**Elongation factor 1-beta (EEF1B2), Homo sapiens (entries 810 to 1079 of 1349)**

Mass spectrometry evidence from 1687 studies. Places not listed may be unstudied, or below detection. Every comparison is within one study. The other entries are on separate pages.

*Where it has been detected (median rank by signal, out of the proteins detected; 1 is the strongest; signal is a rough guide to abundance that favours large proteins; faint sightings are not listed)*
- neutrophils: rank 910 of 2900 (5 studies, 410 to 1200)
- SW480 and SW620 cells: rank 1000 of 3700 (1 study)
- cartilage: rank 420 of 620 (1 study)
- iPSC-derived cortical neurons: rank 1300 of 5500 (2 studies, 340 to 2200)
- right atrium: rank 1200 of 5200 (2 studies, 810 to 1700)
- endothelial cells: rank 1100 of 4300 (1 study)
- urothelial tumor cells: rank 1000 of 3700 (1 study)
- type 2 skeletal muscle fibers: rank 760 of 1900 (1 study)
- thoracic aorta: rank 1400 of 6800 (1 study)
- placenta barrier model: rank 1500 of 7000 (1 study)
- OV231 cells: rank 1500 of 7200 (1 study)
- bladder cancer cell lines: rank 1200 of 4900 (1 study)
- GSC456 glioblastoma stem cells: rank 1500 of 7000 (1 study)
- intervertebral disc (Homo sapiens with Mycobacterium tuberculosis): rank 650 of 1400 (1 study)
- monocyte-derived dendritic cells: rank 820 of 2100 (1 study)
- heart: rank 1000 of 3500 (4 studies, 540 to 1600)
- substantia nigra: rank 1000 of 3200 (4 studies, 600 to 2200)
- semen: rank 760 of 1800 (1 study)
- leukocytes: rank 530 of 880 (1 study)
- proximal tubular epithelial cells: rank 1500 of 6400 (1 study)
- adipocytes: rank 1100 of 3700 (2 studies, 720 to 1500)
- outer annulus fibrosus: rank 710 of 1500 (1 study)
- visceral adipose tissue: rank 870 of 2300 (3 studies, 510 to 930)
- skin-derived mast cells: rank 1200 of 4100 (1 study)
- kidney cortex: rank 1300 of 4600 (2 studies, 940 to 1600)
- lymphoblastoid cells: rank 1100 of 3600 (2 studies, 560 to 1700)
- intestinal organoids: rank 640 of 1200 (2 studies, 370 to 900)
- colon submucosa/wall: rank 1000 of 3000 (1 study)
- urothelial tumoroids: rank 1200 of 3800 (1 study)
- dermis: rank 890 of 2300 (3 studies, 430 to 1000)
- seminal vesicle: rank 800 of 1800 (1 study)
- gingival crevicular fluid: rank 560 of 880 (1 study)
- skin mast cells: rank 1000 of 2900 (1 study)
- white blood cells: rank 870 of 2100 (2 studies, 170 to 1600)
- 3D bone model: rank 1100 of 3300 (1 study)
- bronchoalveolar lavage fluid: rank 850 of 1900 (4 studies, 220 to 1100)
- HCC38 cells: rank 600 of 960 (1 study)
- BPH1 cells: rank 780 of 1600 (1 study)
- PEO1 cells: rank 1600 of 6300 (1 study)
- follicular fluid: rank 620 of 980 (1 study)
- breast lobules: rank 600 of 900 (1 study)
- intermediate monocytes: rank 1300 of 4100 (1 study)
- craniopharyngioma: rank 1200 of 3600 (1 study)
- mural thrombus: rank 840 of 1700 (1 study)
- urine: rank 940 of 2100 (2 studies, 900 to 990)
- mammary gland: rank 630 of 950 (1 study)
- macrophages: rank 1200 of 3600 (2 studies, 600 to 1900)
- aortic valve: rank 1300 of 3800 (1 study)
- Purkinje cells: rank 1200 of 3400 (1 study)
- small airway: rank 1100 of 2600 (1 study)
- myocardium: rank 1100 of 2800 (1 study)
- thrombus: rank 1000 of 2300 (1 study)
- midbrain organoids: rank 1400 of 4400 (2 studies, 550 to 2300)
- oocytes: rank 930 of 1900 (1 study)
- HSMM-C3 cells: rank 1400 of 4100 (1 study)
- spleen: rank 1200 of 3200 (1 study)
- epithelium overlying fibroblastic foci: rank 1100 of 2500 (1 study)
- vertebra bone marrow: rank 1600 of 5400 (1 study)
- blood serum: rank 800 of 1300 (1 study)
- iris: rank 1200 of 2800 (1 study)
- meningioma: rank 740 of 1100 (3 studies, 300 to 1100)
- drain fluid: rank 880 of 1500 (1 study)
- occipital artery: rank 1500 of 4200 (1 study)
- HCA2 fibroblasts: rank 1000 of 2000 (1 study)
- intracellular in epithelial cells (Pseudomonas aeruginosa with Homo sapiens): rank 1500 of 4200 (1 study)
- glomerulus: rank 1000 of 1800 (4 studies, 870 to 1800)
- thyroid: rank 1100 of 1900 (3 studies, 450 to 1200)
- KM12L4a cells: rank 1900 of 5600 (1 study)
- pelvis bone marrow: rank 1900 of 5500 (1 study)
- pleura: rank 1900 of 5500 (1 study)
- temporal artery: rank 1700 of 4200 (1 study)
- uterine fluid: rank 1300 of 2400 (1 study)
- skull bone marrow: rank 1800 of 4300 (1 study)
- VM-Cub-1 cells: rank 1400 of 2400 (1 study)
- meninges: rank 1500 of 2800 (2 studies)
- muscle-tendon tissue: rank 1700 of 3000 (1 study)
- HLE-B3 cells: rank 2200 of 4600 (1 study)
- trigeminal ganglion: rank 1500 of 2300 (1 study)
- carotid artery: rank 1500 of 2200 (1 study)
- OCI-Ly1 cells: rank 2900 of 7900 (1 study)
- HFF cells infected with parasites (Toxoplasma gondii with Homo sapiens): rank 2600 of 4000 (1 study)

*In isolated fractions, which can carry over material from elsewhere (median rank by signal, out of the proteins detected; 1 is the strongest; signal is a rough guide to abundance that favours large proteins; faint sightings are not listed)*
- HL-60 cells, nucleus: rank 24 of 1900 (1 study)
- HD-MB03 cells, nucleus: rank 35 of 2200 (1 study)
- OE21 cells, culture medium: rank 33 of 1200 (1 study)
- BEAS-2B cells, nucleus: rank 65 of 3600 (1 study)
- BLaER1 cells, chromatin: rank 76 of 4800 (1 study)
- cancer-associated myofibroblasts, culture medium: rank 36 of 1000 (1 study)
- naive pluripotent stem cells, chromatin: rank 97 of 5600 (1 study)
- neuroblastoma tumoroids, culture medium: rank 48 of 1200 (1 study)
- MDA-MB-231 cells, mitochondria: rank 66 of 2100 (1 study)
- IMR-90 cells, soluble fraction: rank 130 of 7100 (1 study)
- MDA-MB-231 cells, cytosol: rank 120 of 4200 (1 study)
- substantia nigra, neuromelanin granules: rank 78 of 1800 (1 study)
- KG-1a cells, SMA-resistant membranes: rank 96 of 2700 (1 study)
- fibroblasts, organelles (Homo sapiens with Murine respirovirus): rank 160 of 6700 (1 study)
- 16HBE14o- cells, microvesicles (Homo sapiens with Mycobacteroides abscessus): rank 130 of 4500 (1 study)
- foreskin fibroblasts, cytoplasm: rank 150 of 5900 (1 study)
- fibroblasts, organelles: rank 170 of 6700 (1 study)
- THP-1 cells, culture medium: rank 95 of 2000 (1 study)
- BEAS-2B cells, cytoplasm: rank 130 of 3800 (1 study)
- HEK293F cells, cytosol: rank 120 of 2900 (1 study)
- HepG2 cells, culture medium: rank 77 of 1100 (1 study)
- pancreatic ductal adenocarcinoma cells, secretome: rank 130 of 3100 (1 study)
- lung cancer cell lines, culture medium: rank 150 of 4100 (1 study)
- engineered vascular tissue, soluble extract: rank 230 of 8100 (1 study)
- brain microvascular endothelial cells, culture medium: rank 110 of 1700 (1 study)
- HEK293 cells, cytosol: rank 160 of 3500 (1 study)
- HEK293 cells, soluble fraction: rank 180 of 4300 (1 study)
- HEK293T cells, gel filtration complex fractions: rank 110 of 1500 (1 study)
- NGP cells, plasma membrane: rank 210 of 5500 (1 study)
- tumoroids, culture medium: rank 78 of 760 (1 study)
- NB-EBC1 cells, plasma membrane: rank 200 of 5000 (1 study)
- KM12L4a cells, culture medium: rank 150 of 2700 (1 study)
- HEK293T cells, lysosomes: rank 160 of 2700 (1 study)
- HEK293T cells, microsomes: rank 250 of 6400 (1 study)
- pancreatic cancer cell lines, culture medium: rank 170 of 2900 (2 studies, 130 to 220)
- 16HBE14o- cells, microvesicles: rank 200 of 3800 (1 study)
- HEK293 cells, nucleoplasm: rank 210 of 3700 (2 studies, 89 to 320)
- HEK293F cells, sucrose cushion pellet: rank 160 of 2000 (1 study)
- MM.1S cells, cell surface: rank 190 of 2900 (1 study)
- MT-2 cells, culture medium (Homo sapiens with human T-lymphotropic virus 1): rank 100 of 830 (1 study)
- Expi293F cells, extracellular vesicles: rank 190 of 2900 (1 study)
- colorectal cancer cell lines, culture medium: rank 220 of 4100 (1 study)
- iPSC-derived cardiac fibroblast matrix, decellularized extracellular matrix: rank 270 of 5700 (1 study)
- Man-13 embryonic stem cells, culture medium: rank 170 of 2300 (1 study)
- HEK293F cells, microsomes: rank 210 of 3500 (1 study)
- engineered vascular tissue, ECM-enriched extract (guanidine): rank 320 of 7800 (1 study)
- adipose-derived mesenchymal stromal cells, culture medium: rank 230 of 3700 (2 studies, 210 to 240)
- prostate cancer cells, culture medium: rank 220 of 3600 (2 studies, 66 to 380)
- SW480 cells, culture medium: rank 260 of 5100 (1 study)
- HCT116 cells, membranes: rank 230 of 3800 (1 study)
- THP-1 macrophages, culture medium: rank 130 of 1200 (2 studies, 21 to 240)
- HAP1 cells, mitochondria: rank 200 of 2700 (1 study)
- MDS-L cells, nucleus: rank 190 of 2400 (1 study)
- apoptotic bodies, extracellular vesicles: rank 190 of 2200 (1 study)
- BJAB cells, cell surface: rank 120 of 940 (1 study)
- glioblastoma cells, mitochondria-associated membranes: rank 350 of 7500 (1 study)
- T-47D cells, extracellular vesicles: rank 110 of 690 (1 study)
- MHCC97L cells, culture medium: rank 140 of 1100 (1 study)
- A549 cells, late endosomes (Homo sapiens with Influenza A virus): rank 360 of 7200 (1 study)
- IMR-5 cells, plasma membrane: rank 280 of 4500 (1 study)
- HEK293F cells, cytoplasm: rank 330 of 5700 (1 study)
- pancreatic stellate cells, culture medium: rank 200 of 2100 (1 study)
- MIA PaCa-2 cells, culture medium: rank 220 of 2600 (2 studies, 170 to 280)
- glioblastoma cells, culture medium: rank 210 of 2400 (1 study)
- NCCIT cells, membranes: rank 260 of 3400 (1 study)
- MOLM-13 cells, mitochondria: rank 200 of 2100 (1 study)
- HEK293 cells, culture medium: rank 220 of 2500 (1 study)
- MEG-01 cells, secretome: rank 220 of 2300 (1 study)
- 16HBE14o- cells, extracellular vesicles: rank 150 of 1200 (1 study)
- T47D cells, mitochondria: rank 210 of 2100 (1 study)
- 3D bone model, culture medium: rank 220 of 2300 (1 study)
- HCT116 cells, cytoplasm: rank 260 of 3000 (2 studies, 97 to 420)
- fibroblasts, cytosol: rank 370 of 6100 (1 study)
- HaCaT cells, culture medium: rank 150 of 980 (2 studies, 130 to 170)
- KBM-7 cells, chromatin: rank 280 of 3200 (1 study)
- U2OS cells, microtubule-enriched residue: rank 260 of 2800 (1 study)
- LS1034 cells, culture medium: rank 380 of 5700 (1 study)
- JEG-3 cells, extracellular vesicles (Homo sapiens with Zika virus): rank 200 of 1600 (1 study)
- neuroblastoma xenograft, plasma membrane: rank 330 of 4300 (1 study)
- MDA-MB-231 cells, membranes: rank 340 of 4300 (1 study)
- SH-SY5Y cells, extracellular neuromelanin-like granules: rank 220 of 1900 (1 study)
- A549 cells, nucleus: rank 200 of 1500 (1 study)
- fibroblasts, cytosol (Homo sapiens with Murine respirovirus): rank 400 of 5900 (1 study)
- MCF-12F cells, mitochondria: rank 240 of 2100 (1 study)
- A549 cells, early endosomes (Homo sapiens with Influenza A virus): rank 460 of 7400 (1 study)
- iPSC-derived motor neurons, synaptosomes: rank 310 of 3300 (1 study)
- HepaRG cells, culture medium: rank 140 of 640 (1 study)
- MHCC97L cells, extracellular vesicles: rank 210 of 1500 (1 study)
- breast cancer cell lines, culture medium: rank 220 of 1500 (1 study)
- BJ fibroblasts, protein aggregates: rank 220 of 1500 (1 study)
- MDA-MB-231 cells, culture medium: rank 250 of 1900 (2 studies, 100 to 390)
- pancreatic cancer cell lines, nucleus: rank 300 of 2800 (1 study)
- SK-OV-3 cells, extracellular vesicles: rank 200 of 1200 (1 study)
- fetal cortex cerebroids, cellular CHAPS-soluble fraction: rank 310 of 2700 (1 study)
- MRC-5 cells, membranes: rank 170 of 870 (1 study)
- myotubes, culture medium: rank 300 of 2500 (1 study)
- colorectal cancer organoids, culture medium: rank 370 of 3700 (1 study)
- fibroblasts, culture medium: rank 220 of 1300 (1 study)
- H3255 cells, culture medium: rank 180 of 840 (1 study)
- NLF cells, plasma membrane: rank 400 of 4300 (1 study)
- fibroblasts, nucleus (Homo sapiens with Murine respirovirus): rank 500 of 6600 (1 study)
- HS-5 cells, culture medium: rank 270 of 1900 (1 study)
- U2OS cells, mitochondria: rank 280 of 2100 (1 study)
- JEG-3 cells, extracellular vesicles: rank 250 of 1600 (1 study)
- fibroblasts, nucleus: rank 510 of 6600 (1 study)
- NBL-S cells, plasma membrane: rank 440 of 4800 (1 study)
- MDA-MB-231 cells, extracellular vesicles: rank 290 of 2100 (2 studies, 220 to 350)
- coronary artery endothelial cells, nucleus: rank 220 of 1200 (1 study)
- MHCCLM3 cells, extracellular vesicles: rank 240 of 1500 (1 study)
- dental pulp stem cells, culture medium: rank 310 of 2300 (1 study)
- MDA-MB-231 cells, nucleus: rank 440 of 4600 (1 study)
- cancer-associated fibroblasts, culture medium: rank 430 of 4100 (1 study)
- amniotic epithelial cells, culture medium: rank 200 of 890 (1 study)
- U937 cells, culture medium: rank 310 of 2100 (1 study)
- MOLM-14 cells, extracellular vesicles: rank 360 of 2800 (1 study)
- hippocampus, RIPA buffer extract: rank 450 of 4200 (1 study)
- pancreatic cancer cell lines, cell surface: rank 420 of 3600 (1 study)
- HBEC34-KT cells, culture medium: rank 260 of 1400 (1 study)
- HEK293T cells, culture medium: rank 280 of 1600 (1 study)
- U2OS cells, mitochondrial membranes: rank 440 of 3600 (1 study)
- amniotic mesenchymal stem cells, culture medium: rank 230 of 970 (1 study)
- HCC4011 cells, culture medium: rank 220 of 850 (1 study)
- KU812 cells, RNA-binding proteome: rank 280 of 1400 (1 study)
- Caco-2 cells, culture medium: rank 340 of 2100 (2 studies, 180 to 500)
- frontal cortex, aggregate-depleted supernatant: rank 300 of 1500 (1 study)
- HIPEC cells, extracellular vesicles (Homo sapiens with Human betaherpesvirus 5): rank 360 of 2300 (1 study)
- monocyte-derived macrophages, culture medium: rank 230 of 930 (1 study)
- Kelly cells, culture medium: rank 200 of 690 (1 study)
- iPSC-derived astrocytes, extracellular vesicles (Homo sapiens with JC polyomavirus): rank 460 of 3600 (1 study)
- Huh7 cells, polysomes: rank 250 of 1100 (1 study)
- OMM2.5 cells, extracellular vesicles: rank 310 of 1600 (1 study)
- PANC-1 cells, culture medium: rank 360 of 2200 (2 studies, 260 to 460)
- MCF7 cells, membrane and organelle fraction: rank 330 of 1800 (1 study)
- RKO cells, culture medium: rank 370 of 2200 (1 study)
- iPSC-derived astrocytes, culture medium: rank 450 of 3100 (1 study)
- C-33 A cells, cytoplasm: rank 380 of 2300 (1 study)
- liver, S9 fraction: rank 230 of 850 (1 study)
- hippocampus, lysis buffer extract: rank 530 of 4300 (1 study)
- AC16 cells, extracellular vesicles: rank 360 of 2000 (1 study)
- brain microvascular endothelial cells, extracellular vesicles: rank 380 of 2200 (2 studies, 370 to 390)
- iPSC-derived cardiomyocytes, culture medium: rank 320 of 1500 (1 study)
- substantia nigra pars compacta, neuromelanin granules: rank 280 of 1200 (1 study)
- HUVEC, culture medium: rank 460 of 3100 (1 study)
- stem cells from human exfoliated deciduous teeth, culture medium: rank 380 of 2100 (1 study)
- HCT116 cells, nucleus: rank 460 of 3100 (4 studies, 260 to 620)
- IMR-90 cells, lysosomes: rank 300 of 1300 (1 study)
- aorta, anion exchange early peak: rank 290 of 1200 (1 study)
- SH-SY5Y cells, plasma membrane: rank 570 of 4600 (1 study)
- breast cancer bone metastatic cells, Dact1 condensates: rank 280 of 1100 (1 study)
- RL95-2 cells, extracellular vesicles: rank 320 of 1400 (1 study)
- K562 cells, NP-40-soluble fraction: rank 630 of 5400 (1 study)
- HEK293 cells, mitochondria: rank 480 of 3100 (6 studies, 300 to 1300)
- SK-N-BE(2)-C cells, plasma membrane: rank 610 of 4900 (1 study)
- U2OS cells, nucleus: rank 420 of 2300 (2 studies, 400 to 430)
- myeloma plasma cells, cell surface: rank 390 of 2000 (1 study)
- HCC4006 cells, culture medium: rank 250 of 850 (1 study)
- virions (Zaire ebolavirus with Homo sapiens): rank 500 of 3300 (1 study)
- Jurkat cells, extracellular vesicles: rank 560 of 4100 (2 studies, 490 to 640)
- MCF10A cells, extracellular vesicles: rank 410 of 2100 (1 study)
- Jurkat cells, SMA-resistant membranes: rank 350 of 1500 (1 study)
- AMO-1 cells, cell surface: rank 520 of 3300 (3 studies, 420 to 940)
- MIA PaCa-2 cells, soluble fraction: rank 400 of 2000 (1 study)
- iPSC-derived astrocytes, extracellular vesicles: rank 550 of 3600 (1 study)
- RPE1 cells, DNA-protein cross-links: rank 430 of 2200 (1 study)
- HIPEC cells, extracellular vesicles: rank 440 of 2200 (1 study)
- K562 cells, lysosomal insoluble fraction: rank 570 of 3600 (1 study)
- trophectoderm stem cells, extracellular vesicles: rank 460 of 2300 (1 study)
- HEK293 cells, exported nanoparticle-condensate complexes: rank 490 of 2500 (1 study)
- stomach, ultrafiltrate below 10 kDa: rank 400 of 1700 (1 study)
- HEK293T cells, FUS droplets: rank 480 of 2400 (1 study)
- DOK cells, migrasomes: rank 470 of 2300 (1 study)
- induced pluripotent stem cells, culture medium: rank 390 of 1600 (1 study)
- U2OS cells, mitochondria-enriched membranes: rank 610 of 3900 (1 study)
- keratinocytes, culture medium: rank 400 of 1600 (1 study)
- RPMI 8226 cells, cell surface: rank 410 of 1700 (1 study)
- HCT116 cells, culture medium: rank 480 of 2400 (2 studies, 270 to 700)
- PANC-1 cells, extracellular vesicles: rank 500 of 2500 (1 study)
- ASC52telo cells, extracellular vesicles: rank 620 of 3700 (1 study)
- MCF-7 cells, extracellular vesicles: rank 470 of 2000 (4 studies, 82 to 520)
- blood plasma, extracellular vesicles: rank 440 of 1800 (3 studies, 160 to 670)
- spinal cord, synaptoneurosomes: rank 770 of 5500 (1 study)
- bone marrow mesenchymal stromal cells, culture medium: rank 460 of 1900 (1 study)
- HCT116 cells, mitochondria: rank 540 of 2700 (1 study)
- SK-N-AS cells, plasma membrane: rank 700 of 4400 (1 study)
- LAPC-4 cells, extracellular vesicles: rank 790 of 5600 (1 study)
- Ewing sarcoma xenograft tumors, plasma membrane (Homo sapiens with Mus musculus): rank 450 of 1800 (1 study)
- MDA-MB-231 cells, sheddome supernatant: rank 480 of 2100 (1 study)
- mesenchymal stromal cells, extracellular vesicles: rank 500 of 2200 (1 study)
- HF-TERT fibroblasts, cell surface (Homo sapiens with human cytomegalovirus): rank 450 of 1700 (1 study)